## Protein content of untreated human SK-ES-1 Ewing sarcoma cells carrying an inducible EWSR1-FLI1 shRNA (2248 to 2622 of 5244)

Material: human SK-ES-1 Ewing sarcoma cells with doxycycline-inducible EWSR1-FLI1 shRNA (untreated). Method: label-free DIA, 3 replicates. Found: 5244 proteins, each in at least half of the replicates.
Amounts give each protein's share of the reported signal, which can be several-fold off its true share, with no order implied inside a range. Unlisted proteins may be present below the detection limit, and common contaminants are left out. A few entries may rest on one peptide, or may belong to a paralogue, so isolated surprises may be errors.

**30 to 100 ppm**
Symbol	Protein id	Description
AAK1	Q2M2I8	AP2-associated protein kinase 1
ACAA1	P09110	3-ketoacyl-CoA thiolase, peroxisomal
ACTR10	Q9NZ32	Actin-related protein 10
ACTR1B	P42025	Beta-centractin
ADAM15	Q13444	Disintegrin and metalloproteinase domain-containing protein 15
ADAM17	P78536	Disintegrin and metalloproteinase domain-containing protein 17
ADI1	Q9BV57	Acireductone dioxygenase
ADISSP	Q9GZN8	Adipose-secreted signaling protein
AGO2	Q9UKV8	Protein argonaute-2
AGPS	O00116	Alkyldihydroxyacetonephosphate synthase, peroxisomal
AHCYL1	O43865	S-adenosylhomocysteine hydrolase-like protein 1
AP2S1	P53680	AP-2 complex subunit sigma
APP	P05067	Amyloid-beta precursor protein
ARAP1	Q96P48	Arf-GAP with Rho-GAP domain, ANK repeat and PH domain-containing protein 1
ARFGEF1	Q9Y6D6	Brefeldin A-inhibited guanine nucleotide-exchange protein 1
ARID2	Q68CP9	AT-rich interactive domain-containing protein 2
ARIH1	Q9Y4X5	E3 ubiquitin-protein ligase ARIH1
ARL8B	Q9NVJ2	ADP-ribosylation factor-like protein 8B
ARMC10	Q8N2F6	Armadillo repeat-containing protein 10
ATAD2	Q6PL18	ATPase family AAA domain-containing protein 2
ATG4B	Q9Y4P1	Cysteine protease ATG4B
ATG9A	Q7Z3C6	Autophagy-related protein 9A
ATP6AP2	O75787	Renin receptor
ATP6V1D	Q9Y5K8	V-type proton ATPase subunit D
ATP6V1G1	O75348	V-type proton ATPase subunit G 1
ATP6V1H	Q9UI12	V-type proton ATPase subunit H
ATRX	P46100	Transcriptional regulator ATRX
BDH1	Q02338	D-beta-hydroxybutyrate dehydrogenase, mitochondrial
BLTP3B	A0JNW5	Bridge-like lipid transfer protein family member 3B
BPTF	Q12830	Nucleosome-remodeling factor subunit BPTF
BRI3BP	Q8WY22	BRI3-binding protein
BROX	Q5VW32	BRO1 domain-containing protein BROX
BUD31	P41223	Protein BUD31 homolog
C11orf54	Q9H0W9	Ester hydrolase C11orf54
CARHSP1	Q9Y2V2	Calcium-regulated heat-stable protein 1
CBR3	O75828	Carbonyl reductase [NADPH] 3
CCDC22	O60826	Coiled-coil domain-containing protein 22
CCDC88A	Q3V6T2	Girdin
CDC40	O60508	Pre-mRNA-processing factor 17
CDC42BPB	Q9Y5S2	Serine/threonine-protein kinase MRCK beta
CEP192	Q8TEP8	Centrosomal protein of 192 kDa
CERS2	Q96G23	Ceramide synthase 2
CES4A	Q5XG92	Carboxylesterase 4A
CFL2	Q9Y281	Cofilin-2
CGN	Q9P2M7	Cingulin
CHD5	Q8TDI0	Chromodomain-helicase-DNA-binding protein 5
CLNS1A	P54105	Methylosome subunit pICln
CLPB	Q9H078	Mitochondrial disaggregase
CMTR1	Q8N1G2	Cap-specific mRNA (nucleoside-2'-O-)-methyltransferase 1
CNIH4	Q9P003	Protein cornichon homolog 4
CNOT2	Q9NZN8	CCR4-NOT transcription complex subunit 2
CNPY2	Q9Y2B0	Protein canopy homolog 2
COG7	P83436	Conserved oligomeric Golgi complex subunit 7
COL6A3	P12111	Collagen alpha-3(VI) chain
CPOX	P36551	Oxygen-dependent coproporphyrinogen-III oxidase, mitochondrial
CRAT	P43155	Carnitine O-acetyltransferase
CTH	P32929	Cystathionine gamma-lyase
CUL4A	Q13619	Cullin-4A
CWC27	Q6UX04	Spliceosome-associated protein CWC27 homolog
CYB5A	P00167	Cytochrome b5
DBT	P11182	Lipoamide acyltransferase component of branched-chain alpha-keto acid dehydrogenase complex, mitochondrial
DCAF13	Q9NV06	DDB1- and CUL4-associated factor 13
DCXR	Q7Z4W1	L-xylulose reductase
DDAH2	O95865	Putative hydrolase DDAH2
DDX20	Q9UHI6	Probable ATP-dependent RNA helicase DDX20
DDX3Y	O15523	ATP-dependent RNA helicase DDX3Y
DDX52	Q9Y2R4	Probable ATP-dependent RNA helicase DDX52
DDX56	Q9NY93	Probable ATP-dependent RNA helicase DDX56
DENND5A	Q6IQ26	DENN domain-containing protein 5A
DERPC	P0CG12	Decreased expression in renal and prostate cancer protein
DHX34	Q14147	Probable ATP-dependent RNA helicase DHX34
DIMT1	Q9UNQ2	Dimethyladenosine transferase
DLGAP5	Q15398	Disks large-associated protein 5
DNAJC10	Q8IXB1	DnaJ homolog subfamily C member 10
DPP7	Q9UHL4	Dipeptidyl peptidase 2
DRAP1	Q14919	Dr1-associated corepressor
DTD1	Q8TEA8	D-aminoacyl-tRNA deacylase 1
DUS3L	Q96G46	tRNA-dihydrouridine(47) synthase [NAD(P)(+)]-like
EFL1	Q7Z2Z2	Elongation factor-like GTPase 1
EHHADH	Q08426	Peroxisomal bifunctional enzyme
EIF2AK2	P19525	Interferon-induced, double-stranded RNA-activated protein kinase
EIF3C	Q99613	Eukaryotic translation initiation factor 3 subunit C
ELOB	Q15370	Elongin-B
ENPEP	Q07075	Glutamyl aminopeptidase
EPPK1	P58107	Epiplakin
ERF	P50548	ETS domain-containing transcription factor ERF
ERGIC1	Q969X5	Endoplasmic reticulum-Golgi intermediate compartment protein 1
ERI3	O43414	ERI1 exoribonuclease 3
ERLIN1	O75477	Erlin-1
ESF1	Q9H501	ESF1 homolog
EXOSC7	Q15024	Exosome complex component RRP42
FAM120A	Q9NZB2	Constitutive coactivator of PPAR-gamma-like protein 1
FAM120B	Q96EK7	Constitutive coactivator of peroxisome proliferator-activated receptor gamma
FBN2	P35556	Fibrillin-2
FDXR	P22570	NADPH:adrenodoxin oxidoreductase, mitochondrial
FN3KRP	Q9HA64	Ketosamine-3-kinase
FRG1	Q14331	Protein FRG1
GALE	Q14376	UDP-glucose 4-epimerase
GALNT7	Q86SF2	N-acetylgalactosaminyltransferase 7
GAMT	Q14353	Guanidinoacetate N-methyltransferase
GATAD2A	Q86YP4	Transcriptional repressor p66-alpha
GCFC2	P16383	Intron Large complex component GCFC2
GDAP1	Q8TB36	Ganglioside-induced differentiation-associated protein 1
GDPD5	Q8WTR4	Glycerophosphodiester phosphodiesterase domain-containing protein 5
GET4	Q7L5D6	Golgi to ER traffic protein 4 homolog
GJA1	P17302	Gap junction alpha-1 protein
GLMN	Q92990	Glomulin
GNAI1	P63096	Guanine nucleotide-binding protein G(i) subunit alpha-1
GPSM1	Q86YR5	G-protein-signaling modulator 1
GRPEL1	Q9HAV7	GrpE protein homolog 1, mitochondrial
GTF2F2	P13984	General transcription factor IIF subunit 2
GTF3C5	Q9Y5Q8	General transcription factor 3C polypeptide 5
H1-0	P07305	Histone H1.0
H2AC21	Q8IUE6	Histone H2A type 2-B
H6PD	O95479	GDH/6PGL endoplasmic bifunctional protein
HARS2	P49590	Histidine--tRNA ligase, mitochondrial
HAS1	Q92839	Hyaluronan synthase 1
HEATR5B	Q9P2D3	HEAT repeat-containing protein 5B
HECTD3	Q5T447	E3 ubiquitin-protein ligase HECTD3
HGH1	Q9BTY7	Protein HGH1 homolog
HIBADH	P31937	3-hydroxyisobutyrate dehydrogenase, mitochondrial
HK1	P19367	Hexokinase-1
HMGCL	P35914	Hydroxymethylglutaryl-CoA lyase, mitochondrial
HMGN5	P82970	High mobility group nucleosome-binding domain-containing protein 5
IDH3A	P50213	Isocitrate dehydrogenase [NAD] subunit alpha, mitochondrial
IDH3G	P51553	Isocitrate dehydrogenase [NAD] subunit gamma, mitochondrial
IFI16	Q16666	Gamma-interferon-inducible protein 16
ILKAP	Q9H0C8	Integrin-linked kinase-associated serine/threonine phosphatase 2C
INPPL1	O15357	Phosphatidylinositol 3,4,5-trisphosphate 5-phosphatase 2
IPO8	O15397	Importin-8
IRF2BP2	Q7Z5L9	Interferon regulatory factor 2-binding protein 2
IRGQ	Q8WZA9	Immunity-related GTPase family Q protein
IRS2	Q9Y4H2	Insulin receptor substrate 2
ISOC2	Q96AB3	Isochorismatase domain-containing protein 2
ITGB6	P18564	Integrin beta-6
JMJD6	Q6NYC1	Bifunctional arginine demethylase and lysyl-hydroxylase JMJD6
KDM3B	Q7LBC6	Lysine-specific demethylase 3B
KHDRBS3	O75525	KH domain-containing, RNA-binding, signal transduction-associated protein 3
KIF14	Q15058	Kinesin-like protein KIF14
KMT2C	Q8NEZ4	Histone-lysine N-methyltransferase 2C
L1RE1	Q9UN81	LINE-1 retrotransposable element ORF1 protein
LAMA1	P25391	Laminin subunit alpha-1
LAMA5	O15230	Laminin subunit alpha-5
LANCL2	Q9NS86	LanC-like protein 2
LDHAL6A	Q6ZMR3	L-lactate dehydrogenase A-like 6A
LEMD2	Q8NC56	LEM domain-containing protein 2
LRBA	P50851	Lipopolysaccharide-responsive and beige-like anchor protein
LRPAP1	P30533	Alpha-2-macroglobulin receptor-associated protein
LRRC41	Q15345	Leucine-rich repeat-containing protein 41
LSG1	Q9H089	Large subunit GTPase 1 homolog
LUZP1	Q86V48	Leucine zipper protein 1
MAP2K4	P45985	Dual specificity mitogen-activated protein kinase kinase 4
MAP3K21	Q5TCX8	Mitogen-activated protein kinase kinase kinase 21
MAP4K4	O95819	Mitogen-activated protein kinase kinase kinase kinase 4
MAPK3	P27361	Mitogen-activated protein kinase 3
MARK3	P27448	MAP/microtubule affinity-regulating kinase 3
MAST4	O15021	Microtubule-associated serine/threonine-protein kinase 4
MBOAT7	Q96N66	Membrane-bound acylglycerophosphatidylinositol O-acyltransferase MBOAT7
MESD	Q14696	LRP chaperone MESD
MFF	Q9GZY8	Mitochondrial fission factor
MICALL1	Q8N3F8	MICAL-like protein 1
MLH1	P40692	DNA mismatch repair protein Mlh1
MMGT1	Q8N4V1	ER membrane protein complex subunit 5
MORC3	Q14149	MORC family CW-type zinc finger protein 3
MPP1	Q00013	55 kDa erythrocyte membrane protein
MPST	P25325	3-mercaptopyruvate sulfurtransferase
MRC2	Q9UBG0	C-type mannose receptor 2
MRM1	Q6IN84	rRNA methyltransferase 1, mitochondrial
MRPL13	Q9BYD1	Large ribosomal subunit protein uL13m
MRPL15	Q9P015	Large ribosomal subunit protein uL15m
MRPL39	Q9NYK5	Large ribosomal subunit protein mL39
MRPL44	Q9H9J2	Large ribosomal subunit protein mL44
MRPL45	Q9BRJ2	Large ribosomal subunit protein mL45
MRPL46	Q9H2W6	Large ribosomal subunit protein mL46
MRPL49	Q13405	Large ribosomal subunit protein mL49
MRPS16	Q9Y3D3	Small ribosomal subunit protein bS16m
MRPS17	Q9Y2R5	Small ribosomal subunit protein uS17m
MRPS28	Q9Y2Q9	Small ribosomal subunit protein bS1m
MRPS31	Q92665	Small ribosomal subunit protein mS31
MRPS35	P82673	Small ribosomal subunit protein mS35
MRPS5	P82675	Small ribosomal subunit protein uS5m
MSTO1	Q9BUK6	Protein misato homolog 1
MTMR6	Q9Y217	Phosphatidylinositol-3,5-bisphosphate 3-phosphatase MTMR6
MTPAP	Q9NVV4	Poly(A) RNA polymerase, mitochondrial
MTR	Q99707	Methionine synthase
MYDGF	Q969H8	Myeloid-derived growth factor
MYEF2	Q9P2K5	Myelin expression factor 2
MYL1	P05976	Myosin light chain 1/3, skeletal muscle isoform
MYL6	P60660	Myosin light polypeptide 6
MYO5C	Q9NQX4	Unconventional myosin-Vc
MYO6	Q9UM54	Unconventional myosin-VI
MYOF	Q9NZM1	Myoferlin
NADK2	Q4G0N4	NAD kinase 2, mitochondrial
NBAS	A2RRP1	NBAS subunit of NRZ tethering complex
NCAM2	O15394	Neural cell adhesion molecule 2
NCAPD3	P42695	Condensin-2 complex subunit D3
NCSTN	Q92542	Nicastrin
NDUFA11	Q86Y39	NADH dehydrogenase [ubiquinone] 1 alpha subcomplex subunit 11
NDUFB5	O43674	NADH dehydrogenase [ubiquinone] 1 beta subcomplex subunit 5, mitochondrial
NDUFB8	O95169	NADH dehydrogenase [ubiquinone] 1 beta subcomplex subunit 8, mitochondrial
NDUFB9	Q9Y6M9	NADH dehydrogenase [ubiquinone] 1 beta subcomplex subunit 9
NDUFS8	O00217	NADH dehydrogenase [ubiquinone] iron-sulfur protein 8, mitochondrial
NDUFV2	P19404	NADH dehydrogenase [ubiquinone] flavoprotein 2, mitochondrial
NELFCD	Q8IXH7	Negative elongation factor C/D
NEMF	O60524	Ribosome quality control complex subunit NEMF
NFASC	O94856	Neurofascin
NME4	O00746	Nucleoside diphosphate kinase, mitochondrial
NOP16	Q9Y3C1	Nucleolar protein 16
NOP53	Q9NZM5	Ribosome biogenesis protein NOP53
NPAT	Q14207	Protein NPAT
NPM3	O75607	Nucleoplasmin-3
NSMCE3	Q96MG7	Non-structural maintenance of chromosomes element 3 homolog
NT5DC2	Q9H857	5'-nucleotidase domain-containing protein 2
NUCB1	Q02818	Nucleobindin-1
NUDCD3	Q8IVD9	NudC domain-containing protein 3
NUFIP2	Q7Z417	FMR1-interacting protein NUFIP2
NUP35	Q8NFH5	Nucleoporin NUP35
NUP37	Q8NFH4	Nucleoporin Nup37
NUP58	Q9BVL2	Nucleoporin p58/p45
OGFR	Q9NZT2	Opioid growth factor receptor
ORC3	Q9UBD5	Origin recognition complex subunit 3
OSBP2	Q969R2	Oxysterol-binding protein 2
OSBPL9	Q96SU4	Oxysterol-binding protein-related protein 9
OXR1	Q8N573	Oxidation resistance protein 1
PAK4	O96013	Serine/threonine-protein kinase PAK 4
PBDC1	Q9BVG4	Protein PBDC1
PCNP	Q8WW12	PEST proteolytic signal-containing nuclear protein
PDCD6	O75340	Programmed cell death protein 6
PDCL3	Q9H2J4	Phosducin-like protein 3
PECAM1	P16284	Platelet endothelial cell adhesion molecule
PFDN2	Q9UHV9	Prefoldin subunit 2
PGM2L1	Q6PCE3	Glucose 1,6-bisphosphate synthase
PHF14	O94880	PHD finger protein 14
PIGT	Q969N2	GPI-anchor transamidase component PIGT
PIK3C2A	O00443	Phosphatidylinositol 4-phosphate 3-kinase C2 domain-containing subunit alpha
PIP4K2C	Q8TBX8	Phosphatidylinositol 5-phosphate 4-kinase type-2 gamma
PKN1	Q16512	Serine/threonine-protein kinase N1
PMM2	O15305	Phosphomannomutase 2
PNO1	Q9NRX1	RNA-binding protein PNO1
POLE	Q07864	DNA polymerase epsilon catalytic subunit A
POLR1C	O15160	DNA-directed RNA polymerases I and III subunit RPAC1
POLR1G	O15446	DNA-directed RNA polymerase I subunit RPA34
POLR3A	O14802	DNA-directed RNA polymerase III subunit RPC1
POLR3B	Q9NW08	DNA-directed RNA polymerase III subunit RPC2
POLR3C	Q9BUI4	DNA-directed RNA polymerase III subunit RPC3
PON2	Q15165	Serum paraoxonase/arylesterase 2
PPAN	Q9NQ55	Suppressor of SWI4 1 homolog
PPIL4	Q8WUA2	Peptidyl-prolyl cis-trans isomerase-like 4
PPP1R10	Q96QC0	Serine/threonine-protein phosphatase 1 regulatory subunit 10
PPP1R14B	Q96C90	Protein phosphatase 1 regulatory subunit 14B
PPP1R9B	Q96SB3	Neurabin-2
PPP2R5E	Q16537	Serine/threonine-protein phosphatase 2A 56 kDa regulatory subunit epsilon isoform
PPP3R1	P63098	Calcineurin subunit B type 1
PRIM2	P49643	DNA primase large subunit
PRKAG1	P54619	5'-AMP-activated protein kinase subunit gamma-1
PRKRA	O75569	Interferon-inducible double-stranded RNA-dependent protein kinase activator A
PRP4K	Q13523	Serine/threonine-protein kinase PRP4 homolog
PRPS2	P11908	Ribose-phosphate pyrophosphokinase 2
PRPSAP1	Q14558	Phosphoribosyl pyrophosphate synthase-associated protein 1
PSMD9	O00233	26S proteasome non-ATPase regulatory subunit 9
PSME4	Q14997	Proteasome activator complex subunit 4
PTBP3	O95758	Polypyrimidine tract-binding protein 3
PTK2B	Q14289	Protein-tyrosine kinase 2-beta
PTPN23	Q9H3S7	Tyrosine-protein phosphatase non-receptor type 23
PUDP	Q08623	Pseudouridine-5'-phosphatase
PYCR2	Q96C36	Pyrroline-5-carboxylate reductase 2
QPRT	Q15274	Nicotinate-nucleotide pyrophosphorylase [carboxylating]
QTRT2	Q9H974	Queuine tRNA-ribosyltransferase accessory subunit 2
RAB11A	P62491	Ras-related protein Rab-11A
RAB1B	Q9H0U4	Ras-related protein Rab-1B
RAB3GAP1	Q15042	Rab3 GTPase-activating protein catalytic subunit
RAB3GAP2	Q9H2M9	Rab3 GTPase-activating protein non-catalytic subunit
RAB5B	P61020	Ras-related protein Rab-5B
RAP1A	P62834	Ras-related protein Rap-1A
RAP1GDS1	P52306	Rap1 GTPase-GDP dissociation stimulator 1
RBM15	Q96T37	RNA-binding protein 15
RBM22	Q9NW64	Pre-mRNA-splicing factor RBM22
RBM27	Q9P2N5	RNA-binding protein 27
RBM5	P52756	RNA-binding protein 5
REPS1	Q96D71	RalBP1-associated Eps domain-containing protein 1
RHEB	Q15382	GTP-binding protein Rheb
RIC1	Q4ADV7	Guanine nucleotide exchange factor subunit RIC1
RLIG1	Q8N999	RNA ligase 1
RMDN3	Q96TC7	Regulator of microtubule dynamics protein 3
RNGTT	O60942	mRNA-capping enzyme
RNMT	O43148	mRNA cap guanine-N(7) methyltransferase
ROCK2	O75116	Rho-associated protein kinase 2
RTF2	Q9BY42	Replication termination factor 2
RTN1	Q16799	Reticulon-1
S100A13	Q99584	Protein S100-A13
SAR1B	Q9Y6B6	Small COPII coat GTPase SAR1B
SARS2	Q9NP81	Serine--tRNA ligase, mitochondrial
SCARB2	Q14108	Lysosome membrane protein 2
SCLY	Q96I15	Selenocysteine lyase
SDAD1	Q9NVU7	Protein SDA1 homolog
SDF4	Q9BRK5	45 kDa calcium-binding protein
SEC11A	P67812	Signal peptidase complex catalytic subunit SEC11A
SEC24A	O95486	Protein transport protein Sec24A
SGPL1	O95470	Sphingosine-1-phosphate lyase 1
SIN3A	Q96ST3	Paired amphipathic helix protein Sin3a
SLC1A4	P43007	Neutral amino acid transporter A
SLC1A5	Q15758	Neutral amino acid transporter B(0)
SLC25A1	P53007	Tricarboxylate transport protein, mitochondrial
SLC25A10	Q9UBX3	Mitochondrial dicarboxylate carrier
SLC5A6	Q9Y289	Sodium-dependent multivitamin transporter
SLC7A11	Q9UPY5	Cystine/glutamate transporter
SLU7	O95391	Pre-mRNA-splicing factor SLU7
SNRPB	P14678	Small nuclear ribonucleoprotein-associated proteins B and B'
SNX6	Q9UNH7	Sorting nexin-6
SPATS2	Q86XZ4	Spermatogenesis-associated serine-rich protein 2
SPCS3	P61009	Signal peptidase complex subunit 3
SRP9	P49458	Signal recognition particle 9 kDa protein
SRPK1	Q96SB4	SRSF protein kinase 1
SRPK2	P78362	SRSF protein kinase 2
STAM	Q92783	Signal transducing adapter molecule 1
STAT2	P52630	Signal transducer and activator of transcription 2
STXBP2	Q15833	Syntaxin-binding protein 2
SWAP70	Q9UH65	Switch-associated protein 70
SYNJ2BP	P57105	Synaptojanin-2-binding protein
TARS2	Q9BW92	Threonine--tRNA ligase, mitochondrial
TBC1D4	O60343	TBC1 domain family member 4
TBC1D5	Q92609	TBC1 domain family member 5
TBL1XR1	Q9BZK7	F-box-like/WD repeat-containing protein TBL1XR1
TFIP11	Q9UBB9	Tuftelin-interacting protein 11
TGFBR1	P36897	TGF-beta receptor type-1
THOC5	Q13769	THO complex subunit 5
THOC6	Q86W42	THO complex subunit 6
TIA1	P31483	Cytotoxic granule associated RNA binding protein TIA1
TIGAR	Q9NQ88	Fructose-2,6-bisphosphatase TIGAR
TJP2	Q9UDY2	Tight junction protein 2
TK1	P04183	Thymidine kinase, cytosolic
TKFC	Q3LXA3	Triokinase/FMN cyclase
TMED4	Q7Z7H5	Transmembrane emp24 domain-containing protein 4
TMEM205	Q6UW68	Transmembrane protein 205
TMEM70	Q9BUB7	Transmembrane protein 70, mitochondrial
TMEM97	Q5BJF2	Sigma intracellular receptor 2
TMOD1	P28289	Tropomodulin-1
TMOD3	Q9NYL9	Tropomodulin-3
TMX2	Q9Y320	Thioredoxin-related transmembrane protein 2
TNKS1BP1	Q9C0C2	182 kDa tankyrase-1-binding protein
TOE1	Q96GM8	Target of EGR1 protein 1
TOR1AIP1	Q5JTV8	Torsin-1A-interacting protein 1
TRAPPC9	Q96Q05	Trafficking protein particle complex subunit 9
TRIM23	P36406	E3 ubiquitin-protein ligase TRIM23
TSC2	P49815	Tuberin
TTC1	Q99614	Tetratricopeptide repeat protein 1
TUBB4A	P04350	Tubulin beta-4A chain
TXNDC17	Q9BRA2	Thioredoxin domain-containing protein 17
TXNL4A	P83876	Thioredoxin-like protein 4A
UBA7	P41226	Ubiquitin-like modifier-activating enzyme 7
UBE2S	Q16763	Ubiquitin-conjugating enzyme E2 S
UBE2T	Q9NPD8	Ubiquitin-conjugating enzyme E2 T
UBR7	Q8N806	Putative E3 ubiquitin-protein ligase UBR7
UFC1	Q9Y3C8	Ubiquitin-fold modifier-conjugating enzyme 1
UNG	P13051	Uracil-DNA glycosylase
UQCRQ	O14949	Cytochrome b-c1 complex subunit 8
USP10	Q14694	Ubiquitin carboxyl-terminal hydrolase 10
USP48	Q86UV5	Ubiquitin carboxyl-terminal hydrolase 48
UTP14A	Q9BVJ6	U3 small nucleolar RNA-associated protein 14 homolog A
UTP18	Q9Y5J1	U3 small nucleolar RNA-associated protein 18 homolog
VAC14	Q08AM6	Protein VAC14 homolog
VPS16	Q9H269	Vacuolar protein sorting-associated protein 16 homolog
VPS36	Q86VN1	Vacuolar protein-sorting-associated protein 36
VPS45	Q9NRW7	Vacuolar protein sorting-associated protein 45
WDR11	Q9BZH6	WD repeat-containing protein 11
WDR33	Q9C0J8	pre-mRNA 3' end processing protein WDR33
WDR70	Q9NW82	WD repeat-containing protein 70
XAB2	Q9HCS7	Pre-mRNA-splicing factor SYF1
XRCC1	P18887	DNA repair protein XRCC1
YTHDC2	Q9H6S0	3'-5' RNA helicase YTHDC2
ZC3H4	Q9UPT8	Zinc finger CCCH domain-containing protein 4
ZFYVE16	Q7Z3T8	Zinc finger FYVE domain-containing protein 16
ZNF148	Q9UQR1	Zinc finger protein 148
ZNF598	Q86UK7	E3 ubiquitin-protein ligase ZNF598
ZNF766	Q5HY98	Zinc finger protein 766